A0A287GP95 (Malate dehydrogenase) in Hordeum vulgare

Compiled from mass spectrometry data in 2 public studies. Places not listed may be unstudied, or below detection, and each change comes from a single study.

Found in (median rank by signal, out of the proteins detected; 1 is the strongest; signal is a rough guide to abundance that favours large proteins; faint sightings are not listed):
- root [#200 of 1900 (1 study)]
- shoot [#200 of 1800 (1 study)]
- root tip [#2200 of 3900 (1 study)]